**Myosin regulatory light polypeptide 9 (Myl9), Mus musculus**

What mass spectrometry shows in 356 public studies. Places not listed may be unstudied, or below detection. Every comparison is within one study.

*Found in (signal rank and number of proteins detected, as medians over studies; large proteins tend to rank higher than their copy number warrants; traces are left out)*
  superior mesenteric artery; #8 of 2400 (1 study)
  large intestine; #16 of 7300 (1 study)
  intestine; #18 of 7600 (3 studies, 12 to 220)
  stomach; #21 of 7700 (3 studies, 14 to 25)
  jejunum; #25 of 4500 (4 studies, 13 to 410)
  aortic root; #26 of 2400 (1 study)
  aorta; #28 of 2800 (6 studies, 15 to 61)
  small intestine; #45 of 6000 (2 studies, 12 to 78)
  colon (Mus musculus with Citrobacter rodentium); #41 of 4700 (1 study)
  prostate; #34 of 3100 (2 studies, 34 to 35)
  intestinal smooth muscle; #22 of 960 (1 study)
  cecum; #52 of 4200 (1 study)
  aortic arch; #37 of 1700 (3 studies, 29 to 97)
  ileum; #41 of 1600 (3 studies, 16 to 1800)
  circle of Willis; #67 of 4000 (1 study)
  colon; #62 of 3300 (12 studies, middle half 34 to 150)
  small mesenteric artery; #37 of 1100 (1 study)
  ileum (Mus musculus with Schistosoma mansoni); #39 of 1100 (1 study)
  cecal submucosal edema; #56 of 2100 (1 study)
  orthotopic ovarian tumor; #52 of 930 (1 study)
  ovary; #150 of 6900 (2 studies, 120 to 170)
  cerebral microvessels; #97 of 2300 (1 study)
  gonadal adipose tissue; #200 of 6400 (1 study)
  middle cerebral artery; #84 of 1100 (1 study)
  glomeruli; #270 of 9700 (1 study)
  thoracic aorta; #200 of 4400 (2 studies, 47 to 350)
  granulosa cells; #190 of 3200 (1 study)
  seminal vesicle; #81 of 560 (1 study)
  blood myeloid cells; #290 of 6000 (1 study)
  kidney glomerulus; #410 of 8800 (1 study)
  tenocytes; #360 of 6200 (1 study)
  spleen; #400 of 6600 (11 studies, middle half 180 to 1200)
  carotid artery; #86 of 300 (1 study)
  mesangial cells; #310 of 3500 (1 study)
  adipose tissue; #470 of 6500 (1 study)
  C2C12 cells; #510 of 7200 (1 study)
  bone marrow; #540 of 7600 (2 studies, 470 to 620)
  intestinal crypts; #440 of 3800 (2 studies, 350 to 520)
  cardiac outflow tract; #570 of 6200 (1 study)
  lung neutrophils; #450 of 3800 (1 study)
  glomerulus; #480 of 4200 (5 studies, 130 to 1500)
  intestinal crypt (Paneth cell-enriched); #240 of 1000 (1 study)
  intestinal villus; #250 of 1000 (1 study)
  intestinal dendritic cells; #190 of 580 (1 study)
  MIN6 cells; #490 of 3000 (1 study)
  calvarial osteoblasts; #640 of 4800 (1 study)
  muscle stem cells; #780 of 5900 (2 studies, 340 to 1200)
  lung; #780 of 5400 (20 studies, middle half 460 to 1800)
  embryonic fibroblasts; #860 of 6400 (22 studies, middle half 570 to 2400)
  skeletal muscle endothelial cells; #310 of 810 (1 study)
  epididymal white adipose tissue; #760 of 4800 (5 studies, 420 to 1600)
  subcutaneous white adipose tissue; #860 of 6100 (3 studies, 190 to 3100)
  left ventricle; #780 of 4700 (4 studies, 520 to 1800)
  heart endothelial cells; #340 of 820 (1 study)
  heart; #800 of 4600 (21 studies, middle half 590 to 1800)
  primary myoblasts; #780 of 4100 (1 study)
  striatum; #950 of 6100 (4 studies, 750 to 4100)
  Th17 cells; #700 of 3100 (1 study)
  right ventricle; #880 of 4600 (3 studies, 440 to 1600)
  forepaw; #560 of 1800 (1 study)
  kidney; #1000 of 5500 (20 studies, middle half 650 to 1800)
  brain endothelial cells; #850 of 3700 (6 studies, 250 to 1100)
  neural progenitor cells; #930 of 4300 (2 studies, 290 to 1600)
  intestinal epithelial cells; #1200 of 7300 (1 study)
  testis; #1100 of 5200 (7 studies, 40 to 1500)
  forebrain; #1300 of 7600 (1 study)
  astrocytes; #1300 of 6800 (2 studies, 840 to 1700)
  pancreas; #1300 of 7400 (2 studies, 680 to 2000)
  pluripotent stem cells; #1300 of 7000 (1 study)
  flexor digitorum brevis muscle; #640 of 1700 (1 study)
  microglia; #1200 of 6000 (7 studies, 340 to 3400)
  skin; #830 of 2700 (3 studies, 210 to 1300)
  tibialis anterior muscle; #720 of 2000 (3 studies, 660 to 760)
  paw skin; #1400 of 6900 (2 studies, 1200 to 1600)
  tendon; #900 of 3000 (2 studies, 890 to 910)
  lung endothelial cells; #500 of 900 (1 study)
  cortical astrocytes; #580 of 1200 (1 study)
  midbrain; #1200 of 5100 (1 study)
  distal colon; #1300 of 6000 (1 study)
  brown adipose tissue; #1200 of 4700 (7 studies, 540 to 1800)
  C2C12 myotubes; #1100 of 3800 (3 studies, 400 to 2600)
  pericytes; #1300 of 5000 (1 study)
  liver-recruited macrophages; #1300 of 4600 (1 study)
  sublingual gland; #1200 of 3900 (1 study)
  soleus muscle; #1300 of 4500 (6 studies, 610 to 1700)
  skeletal muscle; #1200 of 3800 (9 studies, middle half 1000 to 1500)
  CLU177 cells; #1300 of 4100 (1 study)
  visceral adipose tissue; #1600 of 6300 (2 studies, 490 to 2800)
  heart left ventricle; #900 of 1900 (4 studies, 640 to 3400)
  femur; #1600 of 6200 (1 study)
  neuroblastoma tumor; #1900 of 8200 (2 studies, 1400 to 2400)
  forearm bone; #1700 of 6400 (1 study)
  quadriceps muscle; #1400 of 4200 (2 studies, 1100 to 1800)
  right atrium; #1700 of 5500 (2 studies, 180 to 3200)
  blood plasma; #750 of 1100 (1 study)
  splenic red pulp macrophages; #2000 of 6400 (1 study)
  extensor digitorum longus muscle; #1500 of 3400 (2 studies, 1100 to 1800)
  alveolar type 2 cells; #1500 of 3700 (1 study)
  muscle; #1500 of 3500 (1 study)
  thymus; #2300 of 7900 (2 studies, 300 to 4200)
  sciatic nerve; #2100 of 6400 (5 studies, 160 to 2600)
  lung tumor; #1900 of 5000 (2 studies, 1600 to 2200)
  gastrocnemius muscle; #1600 of 3400 (5 studies, 400 to 1700)
  subcutaneous adipose tissue; #2100 of 6200 (2 studies, 950 to 3300)
  proximal colon; #2100 of 5900 (1 study)
  lineage-negative bone marrow cells; #1700 of 4000 (1 study)
  sperm; #1800 of 4200 (3 studies, 1300 to 2600)
  liver; #2000 of 5500 (31 studies, middle half 1100 to 3000)
  reticulocytes; #1200 of 1900 (1 study)
  kidney cortex; #1100 of 1700 (1 study)
  cerebral cortex; #2400 of 7000 (3 studies, 1700 to 2800)
  cultured microglia; #2500 of 7000 (1 study)
  fibroblasts; #2700 of 7900 (1 study)
  skin fibroblasts; #2300 of 5400 (1 study)
  triceps brachii muscle; #1400 of 2000 (1 study)
  calvaria; #2100 of 4600 (1 study)
  brain; #2500 of 6400 (16 studies, middle half 1000 to 3700)
  cultured hippocampal neurons; #2100 of 4400 (1 study)
  retina; #2500 of 6100 (2 studies, 1100 to 3800)
  small intestine epithelium; #2100 of 4200 (2 studies, 2000 to 2200)
  submandibular gland; #2000 of 3900 (1 study)
  cortical GFP-negative cells; #2000 of 3900 (2 studies, 1400 to 2600)
  hippocampus; #2400 of 5500 (17 studies, middle half 950 to 3000)
  bone marrow inflammatory monocytes; #2700 of 6700 (1 study)
  olfactory bulb; #2300 of 4800 (2 studies, 1700 to 2900)
  diaphragm; #2600 of 6100 (1 study)
  cerebellum; #2700 of 6300 (4 studies, 420 to 3500)
  blood basophils; #2200 of 3700 (1 study)
  cortex; #2900 of 6700 (1 study)
  back skin; #2200 of 3600 (1 study)
  dorsal root ganglion; #3400 of 8800 (2 studies, 3400 to 3500)
  heart infarct border zone; #2000 of 2900 (1 study)
  gonadal white adipocytes; #3300 of 7600 (1 study)
  pelvis; #3000 of 6100 (1 study)
  kidney tubules; #3000 of 6100 (2 studies, 3000 to 3100)
  hypothalamus; #3300 of 6700 (4 studies, 2900 to 3700)
  pancreatic islets; #3200 of 5900 (3 studies, 1600 to 4100)
  cardiomyocytes; #3100 of 5800 (2 studies, 2100 to 4200)
  pancreatic epithelial cells; #3100 of 5400 (1 study)
  spinal cord; #3100 of 5400 (2 studies, 1800 to 4500)
  prefrontal cortex; #3400 of 6200 (1 study)
  glomerular endothelial cells; #2800 of 4000 (1 study)
  colon epithelium (Mus musculus with Citrobacter rodentium); #3500 of 6300 (1 study)
  cortico-hippocampal neurons; #2700 of 4000 (1 study)
  lung fibroblasts; #3700 of 7100 (1 study)
  gastric epithelial cells; #2900 of 4400 (1 study)
  frontal cortex; #3300 of 5400 (2 studies, 3000 to 3700)
  posterior presomitic mesoderm; #4000 of 7400 (1 study)
  colon epithelial cells; #3200 of 4700 (3 studies, 1200 to 3900)
  anterior presomitic mesoderm; #4200 of 7500 (1 study)
  spermatogonia; #4300 of 7300 (1 study)
  somites; #4500 of 7500 (1 study)
  spermatocytes; #4500 of 7000 (1 study)
  thalamus; #5400 of 8800 (1 study)
  round spermatids; #4900 of 7000 (1 study)

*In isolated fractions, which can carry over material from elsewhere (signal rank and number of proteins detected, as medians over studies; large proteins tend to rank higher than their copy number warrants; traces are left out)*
  lung, extracellular vesicles; #29 of 2600 (1 study)
  lung, nuclear extract; #63 of 7400 (1 study)
  prostate dorsolateral lobe, extracellular matrix; #38 of 1200 (1 study)
  kidney, nuclear extract; #150 of 7200 (1 study)
  hepatic stellate cells, membranes; #120 of 3900 (1 study)
  C2C12 cells, cytoplasm; #300 of 6900 (1 study)
  heart, mitochondria; #300 of 2000 (1 study)
  brain microvessels, microvascular fragments; #650 of 9100 (1 study)
  liver, nuclear extract; #600 of 6500 (1 study)
  heart, membranes; #420 of 2700 (1 study)
  striatum, synaptosomes; #780 of 7800 (1 study)
  brown adipose tissue, mitochondria; #660 of 4300 (1 study)
  adipocytes, extracellular vesicles; #490 of 1800 (1 study)
  C2C12 cells, nucleus; #960 of 5800 (1 study)
  hepatic stellate cells, cytosol; #860 of 3100 (1 study)
  cerebral cortex, cytosol; #1600 of 8200 (1 study)
  hippocampus, synaptosomes; #1600 of 8100 (1 study)
  gastrocnemius muscle, soluble fraction; #1200 of 4300 (1 study)
  cerebral cortex, synaptosomes; #1700 of 8100 (1 study)
  hippocampus, cytosol; #1700 of 7800 (1 study)

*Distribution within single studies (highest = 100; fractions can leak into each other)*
  right atrium 100, left atrium 38
  mesangial cells 100, podocytes 2, glomerular endothelial cells 2
  intestinal smooth muscle 100, intestinal villus 10, intestinal crypt (Paneth cell-enriched) 9
  lung 100
  cultured microglia 100, microglia 46
  large intestine 100, stomach 79, small intestine 60, lung 29, down to bone marrow 4
  paw skin 100, sciatic nerve 50, dorsal root ganglion 24, dorsal spinal cord 10
  cerebellum 100, olfactory bulb 81, tectum 66, hippocampus 54, down to striatum 42

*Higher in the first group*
  C2C12 mouse myoblast cells; Zbed6 knockout vs wild type: 3.5-fold
  C2C12 mouse myotubes; T-cadherin siRNA vs control siRNA: 1.8-fold (n=4)
  EpCAM+ colonic epithelial cells sorted from distal colon of C57BL/6 mice; wild-type C. rodentium-attached cells (6 dpi) vs uninfected: 1.7-fold (n=3)
  EpCAM+ colonic epithelial cells sorted from distal colon of C57BL/6 mice; C. rodentium-attached vs non-attached cells, wild-type infection at 6 dpi: 2.5-fold (n=3)
  EpCAM+ colonic epithelial cells sorted from distal colon of C57BL/6 mice; C. rodentium-attached vs non-attached cells, CRM12 infection at 6 dpi: 1.8-fold (n=3)
  mouse embryonic fibroblasts; CLPP siRNA vs non-targeting control siRNA: 1.8-fold (n=4)
  mouse EPP2 pancreatic cancer cells with doxycycline-induced Cas9; Ctu1 knockout vs control, both with 50 nM rapamycin: 3.3-fold (n=5)
  mouse EPP2 pancreatic cancer cells with doxycycline-induced Cas9; Elp3 knockout vs control, both with 50 nM rapamycin: 3.7-fold (n=5)
  mouse EPP2 pancreatic cancer cells with doxycycline-induced Cas9; 50 nM rapamycin (40 h) vs DMSO in Ctu1 knockout cells: 3.6-fold (n=5)
  mouse EPP2 pancreatic cancer cells with doxycycline-induced Cas9; 50 nM rapamycin (40 h) vs DMSO in Elp3 knockout cells: 2.4-fold (n=5)
  forepaws of mice; RDEB vs wild type, 3-4 weeks old: 2.4-fold (n=3)
  kidney of adult mice; unilateral ureteral obstruction vs sham operation: 2.3-fold (n=5)
  mouse NIH/3T3 fibroblasts; cycloheximide vs control: quantified only in Cycloheximide (n=4)
  pancreatic islets of female mice; beta-cell Vps41 knockout vs floxed control: 2.5-fold (n=3)
  sorted male germ cells from mouse testis; round spermatids vs late diplotene spermatocytes: 7.8-fold (n=3)
  back skin of mice; old vs young: 1.8-fold (n=4)
  spleen of C57BL/6J mice; 4 weeks vs 1 week of age: 1.6-fold (n=10)

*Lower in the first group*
  adipocyte-derived extracellular vesicles from epididymal white adipose tissue of male C57BL/6J mice, isolated by ultracentrifugation; obese vs lean mice, ultracentrifugation-isolated AdEVs: 3.5-fold (n=4)
  aorta arch of adult male Ldlr-/- mice; high-fat diet vs normal chow diet: 1.8-fold (n=5)
  aorta segments of adult male Apoe-/- mice; angiotensin II infusion vs saline: 2.6-fold (n=48)
  aorta segments of adult male Ldlr-/- mice; angiotensin II infusion vs saline: 2.6-fold (n=48)
  aorta of Ldlr-deficient mice; high-fat diet vs regular chow diet, 3 months: 1.6-fold (n=4)
  aorta of Ldlr-deficient mice; high-fat diet vs regular chow diet, 6 months: 1.5-fold (n=4)
  whole aorta of Srf-floxed mice treated with tamoxifen; smooth muscle Srf knockout vs Cre-negative control: 1.9-fold (n=6)
  aortic arch of 10-week-old mice (formalin-fixed, paraffin-embedded); LmnaG609G/G609G progeria (Mmp13+/+) vs wild type: 2-fold (n=5)
  single pre-implantation mouse embryos; mTOR inhibitor (5 days) vs normal E4.5: quantified only in E4.5 normal (n=4)
  carotid artery and aortic vessel segments of ApoE-/- C57BL/6J mice on a high-fat diet after tandem stenosis surgery; unstable plaque vs healthy plaque-free artery: 1.8-fold (n=8)
  CD8+ T cells from wild-type mice; CD3/CD28 stimulation for 48 h vs not stimulated, Foxk1 knockout: 3.5-fold (n=4)
  decellularized extracellular matrix of colon from mice; DSS colitis day 10 vs healthy: 2.9-fold (n=5)
  decellularized extracellular matrix of colon from mice; DSS colitis day 38 vs healthy: 2.7-fold (n=5)
  decellularized extracellular matrix of colon from mice; DSS colitis day 80 vs healthy: 5.9-fold (n=5)
  isolated colonic epithelial cells of mice; epithelial Dhps deletion vs floxed control, both infected with Citrobacter rodentium: 3.2-fold (n=3)
  astrocytes cultured from postnatal cerebral cortex of C57BL/6J mice; EGF + bFGF vs bFGF alone (10-day culture): 1.9-fold (n=4)
  mouse embryonic fibroblasts and early iPSC colonies during reprogramming with Yamanaka factors; CYLD-deficient vs wild-type, day 4 of reprogramming: 2.8-fold (n=3)
  mouse embryonic fibroblasts and early iPSC colonies during reprogramming with Yamanaka factors; day 3 vs day 0 of reprogramming, wild-type: 8.5-fold (n=3)
  mouse embryonic fibroblasts and early iPSC colonies during reprogramming with Yamanaka factors; day 3 vs day 0 of reprogramming, CYLD-deficient: 4.9-fold (n=3)
  immortalized mouse embryonic fibroblasts; Lonp1 siRNA knockdown (48 h) vs non-targeting siRNA: quantified only in control (n=3)
  immortalized mouse embryonic fibroblasts; Clpp knockout plus Lonp1 knockdown vs control: 2.4-fold (n=3)
  hearts of adult C57BL/6J mice; Alpk3 W1538X mutant (control AAV9) vs wild type: 1.7-fold (n=5)
  intestinal epithelial cells isolated from the colon of mice; wild-type Citrobacter rodentium infection vs uninfected: 1.3-fold (n=2)
  cultured mouse keratinocytes co-cultured with dermal fibroblasts; Foxn1 overexpression vs GFP control, both in normoxia: 1.6-fold
  quiescent primary lung fibroblasts from mice, grown to confluence in culture; 450 mOsm/l medium vs 350 mOsm/l control, both at 37 °C: 1.6-fold (n=2)
  NIH3T3 mouse fibroblast stable clones expressing human Erk1; day 3 vs day 1 after plating, Erk1 R84S: 2.4-fold (n=3)
  primary hepatocytes isolated from liver of adult male C57BL/6NTac mice and 2D-cultured vs liver of adult male C57BL/6NTac mice; 24 h 2D culture of primary hepatocytes vs whole liver: 18-fold (n=8)
  back skin of adult mice; imiquimod with vehicle gel vs vehicle gel only: 1.6-fold (n=6)
  sorted male germ cells from mouse testis; zygotene vs leptotene spermatocytes: 1.7-fold (n=3)
  superior mesenteric artery of 14-week-old mice; smooth muscle-specific LRP1 knockout vs wild type: 2.3-fold (n=4)

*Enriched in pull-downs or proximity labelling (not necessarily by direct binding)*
  anti-HDAC6 pull-downs from mouse fibroblast cells; HDAC6 pull-down in wild-type vs HDAC6 knockout cells, both treated with cytochalasin D: 300-fold (n=3)
  anti-HDAC6 pull-downs from mouse fibroblast cells; HDAC6 pull-down in wild-type vs HDAC6 knockout cells, both treated with MG132: 300-fold (n=3)
  anti-HDAC6 pull-downs from mouse fibroblast cells; HDAC6 pull-down in wild-type vs HDAC6 knockout cells, both unstressed: 3.3-fold (n=3)
  Cplx4 peptide affinity purifications from detergent extracts of adult mouse retina; wild-type Cplx4 peptide pull-down vs SNARE-binding-deficient mutant Cplx4 peptide pull-down: 4.2-fold (n=6, technical repeats)

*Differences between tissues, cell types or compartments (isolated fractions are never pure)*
  Mus musculus; brain capillary fraction vs whole brain lysate: 12-fold higher (n=4)
  Mus musculus; isolated brain endothelial cells vs full brain tissue: 21-fold higher (n=4)
  Mus musculus; cerebellum vs frontal cortex: 1.8-fold higher (n=8)
  Mus musculus; cTECs vs mTECs: 1.6-fold lower (n=3)
  Mus musculus; dorsal spinal cord vs dorsal root ganglia: 2.4-fold lower (n=6)
  laser-capture microdissected regions of mouse small intestine; crypt region (Paneth cell-enriched) vs smooth muscle: 10-fold lower (n=3)
  Mus musculus; kidney vs brain: 1.7-fold higher (n=2)
  Mus musculus nuclear extract; kidney vs liver, ZT4: 3.4-fold higher (n=3)
  Mus musculus nuclear extract; kidney vs liver, ZT7: 2-fold higher (n=3)
  Mus musculus; lung vs kidney: quantified only in lung (n=3)
  Mus musculus nuclear extract; lung vs liver, ZT7: 4.8-fold higher (n=3)
  Mus musculus nuclear extract; lung vs liver, ZT10: 8.6-fold higher (n=3)
  Mus musculus; mesangial cells vs endothelial cells: 42-fold higher (n=5)
  Mus musculus; epithelial cell-enriched fraction vs whole jejunum tissue: 71-fold lower (n=9)

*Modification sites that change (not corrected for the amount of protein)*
  T19 phosphorylation (Q9CQ19): liver of adult male fasted mice with inducible hepatocyte-specific Lkb1 deletion or Cre-negative Lkb1 flox littermate controls; hepatocyte Lkb1 knockout vs wild type, fasted: 2.2-fold higher (n=4)